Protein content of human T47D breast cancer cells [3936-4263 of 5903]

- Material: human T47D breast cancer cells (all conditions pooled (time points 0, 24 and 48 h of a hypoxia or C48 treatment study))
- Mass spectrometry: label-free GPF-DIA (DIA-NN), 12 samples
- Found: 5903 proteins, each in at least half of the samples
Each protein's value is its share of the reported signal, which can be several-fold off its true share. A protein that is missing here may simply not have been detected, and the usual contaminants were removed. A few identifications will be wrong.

NCK1 (SH2/SH3 adapter protein NCK1): 23 ppm; NAAA (N-acylethanolamine-hydrolyzing acid amidase): 23 ppm; FOXK2 (Forkhead box protein K2): 23 ppm; SURF6 (Surfeit locus protein 6): 23 ppm; MB21D2 (Nucleotidyltransferase MB21D2): 23 ppm; AIG1 (Androgen-induced gene 1 protein): 23 ppm, detected in 11 of 12; TTC17 (Tetratricopeptide repeat protein 17): 23 ppm; TPRKB (EKC/KEOPS complex subunit TPRKB): 23 ppm; FBXO38 (F-box only protein 38): 23 ppm; OTULIN (Ubiquitin thioesterase otulin): 23 ppm; STX4 (Syntaxin-4): 23 ppm; GTF2H4 (General transcription factor IIH subunit 4): 23 ppm; APP (Amyloid-beta precursor protein): 23 ppm; RPS19BP1 (Active regulator of SIRT1): 23 ppm; CCDC50 (Coiled-coil domain-containing protein 50): 23 ppm; SEZ6L2 (Seizure 6-like protein 2): 23 ppm.
EIF4G3 (Eukaryotic translation initiation factor 4 gamma 3): 23 ppm; FPGT (Fucose-1-phosphate guanylyltransferase): 23 ppm; MINDY1 (Ubiquitin carboxyl-terminal hydrolase MINDY-1): 23 ppm; TRIM11 (E3 ubiquitin-protein ligase TRIM11): 23 ppm, detected in 11 of 12; CRYZL1 (Quinone oxidoreductase-like protein 1): 23 ppm; DDX28 (Probable ATP-dependent RNA helicase DDX28): 23 ppm; ZC3HC1 (Zinc finger C3HC-type protein 1): 23 ppm; WASH6P (WAS protein family homolog 6): 23 ppm; SMIM20 (Small integral membrane protein 20): 23 ppm; BCL2L13 (Bcl-2-like protein 13): 23 ppm; ACSF2 (Medium-chain acyl-CoA ligase ACSF2, mitochondrial): 22 ppm; ZDHHC5 (Palmitoyltransferase ZDHHC5): 22 ppm; COMMD5 (COMM domain-containing protein 5): 22 ppm; CDKN2AIP (CDKN2A-interacting protein): 22 ppm; ENDOD1 (Endonuclease domain-containing 1 protein): 22 ppm; CSNK1G3 (Casein kinase I isoform gamma-3): 22 ppm.
STAT5B (Signal transducer and activator of transcription 5B): 22 ppm; MED15 (Mediator of RNA polymerase II transcription subunit 15): 22 ppm; EHD2 (EH domain-containing protein 2): 22 ppm; OTUD7B (OTU domain-containing protein 7B): 22 ppm; SZRD1 (SUZ RNA-binding domain-containing): 22 ppm; SGPP1 (Sphingosine-1-phosphate phosphatase 1): 22 ppm, detected in 11 of 12; METTL3 (N(6)-adenosine-methyltransferase catalytic subunit METTL3): 22 ppm; MYD88 (Myeloid differentiation primary response protein MyD88): 22 ppm; PLBD2 (Putative phospholipase B-like 2): 22 ppm, detected in 11 of 12; SEC14L2 (SEC14-like protein 2): 22 ppm; CRTAP (Cartilage-associated protein): 22 ppm; POLR1E (DNA-directed RNA polymerase I subunit RPA49): 22 ppm; MTPAP (Poly(A) RNA polymerase, mitochondrial): 22 ppm; LAD1 (Ladinin-1): 22 ppm; BDH2 (Dehydrogenase/reductase SDR family member 6): 22 ppm; CYP20A1 (Cytochrome P450 20A1): 22 ppm.
VARS2 (Valine--tRNA ligase, mitochondrial): 22 ppm; RAB20 (Ras-related protein Rab-20): 22 ppm; P3H4 (Endoplasmic reticulum protein SC65): 22 ppm; SH3BP1 (SH3 domain-binding protein 1): 22 ppm; FAM234A (Protein FAM234A): 22 ppm; TUSC2 (Tumor suppressor candidate 2): 22 ppm; PHF3 (PHD finger protein 3): 22 ppm; MTCL2 (Microtubule cross-linking factor 2): 22 ppm; FBXO28 (F-box only protein 28): 22 ppm; ERBIN (Erbin): 22 ppm; YIF1B (Protein YIF1B): 22 ppm; SLFN5 (Schlafen family member 5): 22 ppm; TMEM168 (Transmembrane protein 168): 22 ppm; TRIP10 (Cdc42-interacting protein 4): 22 ppm; ICA1 (Islet cell autoantigen 1): 22 ppm, detected in 11 of 12; GTPBP10 (GTP-binding protein 10): 22 ppm.
SMCHD1 (Structural maintenance of chromosomes flexible hinge domain-containing protein 1): 22 ppm; MED25 (Mediator of RNA polymerase II transcription subunit 25): 22 ppm; ZNRF1 (E3 ubiquitin-protein ligase ZNRF1): 22 ppm; DPYSL2 (Dihydropyrimidinase-related protein 2): 22 ppm; NME7 (Nucleoside diphosphate kinase homolog 7): 22 ppm; ARID1B (AT-rich interactive domain-containing protein 1B): 22 ppm; PTCD1 (Pentatricopeptide repeat-containing protein 1, mitochondrial): 22 ppm; BAG2 (BAG family molecular chaperone regulator 2): 22 ppm; ITGA6 (Integrin alpha-6): 22 ppm; BCAS3 (BCAS3 microtubule associated cell migration factor): 22 ppm; DNAJC1 (DnaJ homolog subfamily C member 1): 22 ppm; RAP1A (Ras-related protein Rap-1A): 22 ppm; XPO6 (Exportin-6): 22 ppm; BLM (RecQ-like DNA helicase BLM): 22 ppm, detected in 11 of 12; ATPAF2 (ATP synthase mitochondrial F1 complex assembly factor 2): 22 ppm; NDUFAF1 (Complex I intermediate-associated protein 30, mitochondrial): 22 ppm.
TRIM27 (Zinc finger protein RFP): 22 ppm; NCOR1 (Nuclear receptor corepressor 1): 22 ppm; NUP58 (Nucleoporin p58/p45): 22 ppm; B2M (Beta-2-microglobulin): 22 ppm; CHID1 (Chitinase domain-containing protein 1): 22 ppm; CHD3 (Chromodomain-helicase-DNA-binding protein 3): 22 ppm; PALS2 (Protein PALS2): 22 ppm; MED24 (Mediator of RNA polymerase II transcription subunit 24): 22 ppm; MED18 (Mediator of RNA polymerase II transcription subunit 18): 22 ppm, detected in 9 of 12; SPG7 (Mitochondrial inner membrane m-AAA protease component paraplegin): 22 ppm; TAF7 (Transcription initiation factor TFIID subunit 7): 22 ppm; STX3 (Syntaxin-3): 22 ppm; BRD8 (Bromodomain-containing protein 8): 22 ppm; GOSR2 (Golgi SNAP receptor complex member 2): 22 ppm; MBD2 (Methyl-CpG-binding domain protein 2): 22 ppm; ABHD5 (1-acylglycerol-3-phosphate O-acyltransferase ABHD5): 22 ppm.
GLA (Alpha-galactosidase A): 22 ppm; PAXBP1 (PAX3- and PAX7-binding protein 1): 22 ppm; DNAJB6 (DnaJ homolog subfamily B member 6): 22 ppm; KLHDC4 (Kelch domain-containing protein 4): 22 ppm; PCID2 (PCI domain-containing protein 2): 22 ppm; VIRMA (Protein virilizer homolog): 22 ppm; ORC5 (Origin recognition complex subunit 5): 22 ppm; BSDC1 (BSD domain-containing protein 1): 22 ppm; RPS6KB2 (Ribosomal protein S6 kinase beta-2): 22 ppm; POP4 (Ribonuclease P protein subunit p29): 22 ppm; C5orf22 (UPF0489 protein C5orf22): 22 ppm; ERCC6L (DNA excision repair protein ERCC-6-like): 22 ppm; LUZP1 (Leucine zipper protein 1): 21 ppm; KIF3A (Kinesin-like protein KIF3A): 21 ppm; MAP2K7 (Dual specificity mitogen-activated protein kinase kinase 7): 21 ppm; NSMCE1 (Non-structural maintenance of chromosomes element 1 homolog): 21 ppm.
RBM7 (RNA-binding protein 7): 21 ppm; MRPL35 (Large ribosomal subunit protein bL35m): 21 ppm; TSEN54 (tRNA-splicing endonuclease subunit Sen54): 21 ppm; TMX4 (Thioredoxin-related transmembrane protein 4): 21 ppm; JMJD4 (2-oxoglutarate and iron-dependent oxygenase JMJD4): 21 ppm; BPTF (Nucleosome-remodeling factor subunit BPTF): 21 ppm; CWC22 (Pre-mRNA-splicing factor CWC22 homolog): 21 ppm; UCK1 (Uridine-cytidine kinase 1): 21 ppm; GAN (Gigaxonin): 21 ppm; MORC2 (ATPase MORC2): 21 ppm; CTNNAL1 (Alpha-catulin): 21 ppm; NVL (Nuclear valosin-containing protein-like): 21 ppm; NCOR2 (Nuclear receptor corepressor 2): 21 ppm; PKMYT1 (Membrane-associated tyrosine- and threonine-specific cdc2-inhibitory kinase): 21 ppm; NECTIN4 (Nectin-4): 21 ppm; PCIF1 (mRNA (2'-O-methyladenosine-N(6)-)-methyltransferase): 21 ppm.
POLR3E (DNA-directed RNA polymerase III subunit RPC5): 21 ppm; ABCA3 (Phospholipid-transporting ATPase ABCA3): 21 ppm; ADISSP (Adipose-secreted signaling protein): 21 ppm, detected in 10 of 12; SLC30A1 (Proton-coupled zinc antiporter SLC30A1): 21 ppm; C2CD2L (Phospholipid transfer protein C2CD2L): 21 ppm; SCAF8 (SR-related and CTD-associated factor 8): 21 ppm; SUPT4H1 (Transcription elongation factor SPT4): 21 ppm; SEC24D (Protein transport protein Sec24D): 21 ppm; RINT1 (RAD50-interacting protein 1): 21 ppm; PRSS8 (Prostasin): 21 ppm; KIF21A (Kinesin-like protein KIF21A): 21 ppm; WDR45 (WD repeat domain phosphoinositide-interacting protein 4): 21 ppm; STRN4 (Striatin-4): 21 ppm; GTF2A2 (Transcription initiation factor IIA subunit 2): 21 ppm; DGUOK (Deoxyguanosine kinase, mitochondrial): 21 ppm; STX10 (Syntaxin-10): 21 ppm.
FTH1 (Ferritin heavy chain): 21 ppm; TOE1 (Target of EGR1 protein 1): 21 ppm; CALD1 (Caldesmon): 21 ppm; CCDC9 (Coiled-coil domain-containing protein 9): 21 ppm; BUB1B (Mitotic checkpoint serine/threonine-protein kinase BUB1 beta): 21 ppm; RNF7 (RING-box protein 2): 21 ppm; YTHDC1 (YTH domain-containing protein 1): 21 ppm; PCBD2 (Pterin-4-alpha-carbinolamine dehydratase 2): 21 ppm; SPATS2 (Spermatogenesis-associated serine-rich protein 2): 21 ppm; MICU1 (Calcium uptake protein 1, mitochondrial): 21 ppm; LYSMD2 (LysM and putative peptidoglycan-binding domain-containing protein 2): 21 ppm; KCTD1 (BTB/POZ domain-containing protein KCTD1): 21 ppm; RTN2 (Reticulon-2): 21 ppm; MRM2 (rRNA methyltransferase 2, mitochondrial): 21 ppm; MCRIP2 (MAPK regulated corepressor interacting protein 2): 21 ppm; ATP2C1 (Calcium-transporting ATPase type 2C member 1): 21 ppm.
DHX33 (ATP-dependent RNA helicase DHX33): 21 ppm; SLC7A6 (Y+L amino acid transporter 2): 21 ppm, detected in 11 of 12; RNF2 (E3 ubiquitin-protein ligase RING2): 21 ppm; MMUT (Methylmalonyl-CoA mutase, mitochondrial): 21 ppm; GLDC (Glycine dehydrogenase (decarboxylating), mitochondrial): 21 ppm; CARNMT1 (Carnosine N-methyltransferase): 21 ppm; FRA10AC1 (Protein FRA10AC1): 21 ppm, detected in 9 of 12; ITGA3 (Integrin alpha-3): 21 ppm; NTHL1 (Endonuclease III-like protein 1): 21 ppm; AFG2B (ATPase family gene 2 protein homolog B): 21 ppm; GEMIN8 (Gem-associated protein 8): 21 ppm; QKI (KH domain-containing RNA-binding protein QKI): 21 ppm; PEX5 (Peroxisomal targeting signal 1 receptor): 21 ppm; ZMYM2 (Zinc finger MYM-type protein 2): 21 ppm; SRR (Serine racemase): 21 ppm; BLTP3A (Bridge-like lipid transfer protein family member 3A): 21 ppm.
TCF25 (Ribosome quality control complex subunit TCF25): 21 ppm; FRYL (Protein furry homolog-like): 21 ppm; C2orf49 (Ashwin): 21 ppm; ANKS1A (Ankyrin repeat and SAM domain-containing protein 1A): 21 ppm; CWF19L2 (CWF19-like protein 2): 21 ppm, detected in 11 of 12; SNAP47 (Synaptosomal-associated protein 47): 21 ppm; COMMD9 (COMM domain-containing protein 9): 21 ppm; CST3 (Cystatin-C): 21 ppm; NDUFA3 (NADH dehydrogenase [ubiquinone] 1 alpha subcomplex subunit 3): 21 ppm; MSI1 (RNA-binding protein Musashi homolog 1): 21 ppm; PIGG (GPI ethanolamine phosphate transferase 2, catalytic subunit): 21 ppm; ARRDC1 (Arrestin domain-containing protein 1): 21 ppm; PLPP6 (Polyisoprenoid diphosphate/phosphate phosphohydrolase PLPP6): 21 ppm; SIL1 (Nucleotide exchange factor SIL1): 21 ppm; MLLT1 (Protein ENL): 21 ppm; PRPF40B (Pre-mRNA-processing factor 40 homolog B): 21 ppm.
CHKA (Choline kinase alpha): 20 ppm; COX19 (Cytochrome c oxidase assembly protein COX19): 20 ppm, detected in 10 of 12; CDC42BPB (Serine/threonine-protein kinase MRCK beta): 20 ppm; RRM2B (Ribonucleoside-diphosphate reductase subunit M2 B): 20 ppm; FOCAD (Focadhesin): 20 ppm; AAMDC (Mth938 domain-containing protein): 20 ppm; DESI1 (Desumoylating isopeptidase 1): 20 ppm; CDC20 (Cell division cycle protein 20 homolog): 20 ppm; RBM5 (RNA-binding protein 5): 20 ppm; TDP1 (Tyrosyl-DNA phosphodiesterase 1): 20 ppm; CLCN7 (H(+)/Cl(-) exchange transporter 7): 20 ppm; IFRD2 (Interferon-related developmental regulator 2): 20 ppm; SUGP1 (SURP and G-patch domain-containing protein 1): 20 ppm; HDDC3 (Guanosine-3',5'-bis(diphosphate) 3'-pyrophosphohydrolase MESH1): 20 ppm; TLE5 (TLE family member 5): 20 ppm, detected in 11 of 12; STX12 (Syntaxin-12): 20 ppm.
CNOT11 (CCR4-NOT transcription complex subunit 11): 20 ppm; KIF3B (Kinesin-like protein KIF3B): 20 ppm; ACSF3 (Malonate--CoA ligase ACSF3, mitochondrial): 20 ppm; SDE2 (Splicing regulator SDE2): 20 ppm; SMG1 (Serine/threonine-protein kinase SMG1): 20 ppm; NPEPL1 (Probable aminopeptidase NPEPL1): 20 ppm; THADA (tRNA (32-2'-O)-methyltransferase regulator THADA): 20 ppm; VPS37B (Vacuolar protein sorting-associated protein 37B): 20 ppm; MVB12A (Multivesicular body subunit 12A): 20 ppm; POGLUT2 (Protein O-glucosyltransferase 2): 20 ppm; NDOR1 (NADPH-dependent diflavin oxidoreductase 1): 20 ppm; CALCOCO2 (Calcium-binding and coiled-coil domain-containing protein 2): 20 ppm; HSPA13 (Heat shock 70 kDa protein 13): 20 ppm; GLE1 (mRNA export factor GLE1): 20 ppm; NUDT22 (Uridine diphosphate glucose pyrophosphatase NUDT22): 20 ppm; RTL8C (Retrotransposon Gag-like protein 8C): 20 ppm.
GALNT10 (Polypeptide N-acetylgalactosaminyltransferase 10): 20 ppm, detected in 11 of 12; TIMELESS (Protein timeless homolog): 20 ppm; SPIN1 (Spindlin-1): 20 ppm, detected in 10 of 12; SLC44A2 (Choline transporter-like protein 2): 20 ppm; ATP6V0A2 (V-type proton ATPase 116 kDa subunit a 2): 20 ppm; MMGT1 (ER membrane protein complex subunit 5): 20 ppm; REEP4 (Receptor expression-enhancing protein 4): 20 ppm; STK38 (Serine/threonine-protein kinase 38): 20 ppm; CENPB (Major centromere autoantigen B): 20 ppm; LPCAT3 (Lysophospholipid acyltransferase 5): 20 ppm, detected in 11 of 12; OPTN (Optineurin): 20 ppm; PIK3R1 (Phosphatidylinositol 3-kinase regulatory subunit alpha): 20 ppm; FARS2 (Phenylalanine--tRNA ligase, mitochondrial): 20 ppm, detected in 11 of 12; RAD23A (UV excision repair protein RAD23 homolog A): 20 ppm; GNB1 (Guanine nucleotide-binding protein G(I)/G(S)/G(T) subunit beta-1): 20 ppm; NDC80 (Kinetochore protein NDC80 homolog): 20 ppm.
BET1L (BET1-like protein): 20 ppm; TMEM9 (Proton-transporting V-type ATPase complex assembly regulator TMEM9): 20 ppm, detected in 10 of 12; PANX1 (Pannexin-1): 20 ppm; FAM120B (Constitutive coactivator of peroxisome proliferator-activated receptor gamma): 20 ppm; SRBD1 (S1 RNA-binding domain-containing protein 1): 20 ppm; CTDNEP1 (CTD nuclear envelope phosphatase 1): 20 ppm; GALNT7 (N-acetylgalactosaminyltransferase 7): 20 ppm; RNGTT (mRNA-capping enzyme): 20 ppm; DTL (Denticleless protein homolog): 20 ppm; LACTB (Serine beta-lactamase-like protein LACTB, mitochondrial): 20 ppm; FBXL12 (F-box/LRR-repeat protein 12): 20 ppm; BCAP29 (B-cell receptor-associated protein 29): 20 ppm; PACSIN1 (Protein kinase C and casein kinase substrate in neurons protein 1): 20 ppm; RIMOC1 (RAB7A-interacting MON1-CCZ1 complex subunit 1): 20 ppm; MT-ATP8 (ATP synthase F(0) complex subunit 8): 20 ppm, detected in 9 of 12; SOAT1 (Sterol O-acyltransferase 1): 20 ppm, detected in 11 of 12.
TMEM115 (Transmembrane protein 115): 20 ppm; GTF2E1 (General transcription factor IIE subunit 1): 20 ppm; RNF14 (E3 ubiquitin-protein ligase RNF14): 20 ppm; RBMXL1 (RNA binding motif protein, X-linked-like-1): 20 ppm; SSBP4 (Single-stranded DNA-binding protein 4): 20 ppm; GDAP2 (Ganglioside-induced differentiation-associated protein 2): 20 ppm; DSN1 (Kinetochore-associated protein DSN1 homolog): 20 ppm; XPO4 (Exportin-4): 20 ppm; NRF1 (Nuclear respiratory factor 1): 20 ppm, detected in 11 of 12; SPECC1 (Cytospin-B): 20 ppm; ATM (Serine-protein kinase ATM): 20 ppm; FAHD2A (Oxaloacetate tautomerase FAHD2A, mitochondrial): 20 ppm; TTC19 (Tetratricopeptide repeat protein 19, mitochondrial): 20 ppm; TPRN (Taperin): 20 ppm; PTPN12 (Tyrosine-protein phosphatase non-receptor type 12): 20 ppm; TRRAP (Transformation/transcription domain-associated protein): 20 ppm.
MAN2B1 (Lysosomal alpha-mannosidase): 20 ppm; CLIP1 (CAP-Gly domain-containing linker protein 1): 20 ppm; NUDT9 (ADP-ribose pyrophosphatase, mitochondrial): 20 ppm; AAK1 (AP2-associated protein kinase 1): 20 ppm; HAUS4 (HAUS augmin-like complex subunit 4): 20 ppm; SERPINB1 (Leukocyte elastase inhibitor): 20 ppm; UBE2H (Ubiquitin-conjugating enzyme E2 H): 19 ppm; EHMT2 (Histone-lysine N-methyltransferase EHMT2): 19 ppm; MINDY3 (Ubiquitin carboxyl-terminal hydrolase MINDY-3): 19 ppm; YRDC (Threonylcarbamoyl-AMP synthase): 19 ppm; UTP6 (U3 small nucleolar RNA-associated protein 6 homolog): 19 ppm; EHMT1 (Histone-lysine N-methyltransferase EHMT1): 19 ppm; NXN (Nucleoredoxin): 19 ppm; PAK1 (Serine/threonine-protein kinase PAK 1): 19 ppm; DNAJB4 (DnaJ homolog subfamily B member 4): 19 ppm, detected in 10 of 12; DDA1 (DET1- and DDB1-associated protein 1): 19 ppm.
LIMD1 (LIM domain-containing protein 1): 19 ppm; C8orf82 (UPF0598 protein C8orf82): 19 ppm; GPAT4 (Glycerol-3-phosphate acyltransferase 4): 19 ppm; FRMD8 (FERM domain-containing protein 8): 19 ppm; CMSS1 (Protein CMSS1): 19 ppm; SRPK2 (SRSF protein kinase 2): 19 ppm; TGFB3 (Transforming growth factor beta-3 proprotein): 19 ppm; SNX18 (Sorting nexin-18): 19 ppm; MXRA7 (Matrix-remodeling-associated protein 7): 19 ppm, detected in 8 of 12; DNTTIP1 (Deoxynucleotidyltransferase terminal-interacting protein 1): 19 ppm; RECQL5 (ATP-dependent DNA helicase Q5): 19 ppm; CDC42EP1 (Cdc42 effector protein 1): 19 ppm; ORC4 (Origin recognition complex subunit 4): 19 ppm; ERBB3 (Receptor tyrosine-protein kinase erbB-3): 19 ppm; CYTH1 (Cytohesin-1): 19 ppm; TIMM21 (Mitochondrial import inner membrane translocase subunit Tim21): 19 ppm.
MAU2 (MAU2 chromatid cohesion factor homolog): 19 ppm; NSD3 (Histone-lysine N-methyltransferase NSD3): 19 ppm; SMPDL3B (Acid sphingomyelinase-like phosphodiesterase 3b): 19 ppm; FBXO6 (F-box only protein 6): 19 ppm; MFF (Mitochondrial fission factor): 19 ppm; ARHGAP5 (Rho GTPase-activating protein 5): 19 ppm; MISP (Mitotic interactor and substrate of PLK1): 19 ppm; GALNT6 (Polypeptide N-acetylgalactosaminyltransferase 6): 19 ppm, detected in 10 of 12; UEVLD (Ubiquitin-conjugating enzyme E2 variant 3): 19 ppm; PTER (N-acetyltaurine hydrolase): 19 ppm; SSX1 (Protein SSX1): 19 ppm; MINPP1 (Multiple inositol polyphosphate phosphatase 1): 19 ppm; RXRA (Retinoic acid receptor RXR-alpha): 19 ppm; ITSN1 (Intersectin-1): 19 ppm; KIF15 (Kinesin-like protein KIF15): 19 ppm; GALNT3 (Polypeptide N-acetylgalactosaminyltransferase 3): 19 ppm.
KIF20A (Kinesin-like protein KIF20A): 19 ppm; MCU (Calcium uniporter protein, mitochondrial): 19 ppm, detected in 8 of 12; PTEN (Phosphatidylinositol 3,4,5-trisphosphate 3-phosphatase and dual-specificity protein phosphatase PTEN): 19 ppm; CCDC127 (Coiled-coil domain-containing protein 127): 19 ppm; MEAK7 (MTOR-associated protein MEAK7): 19 ppm; DLG3 (Disks large homolog 3): 19 ppm; AKAP8 (A-kinase anchor protein 8): 19 ppm; MGRN1 (E3 ubiquitin-protein ligase MGRN1): 19 ppm, detected in 7 of 12.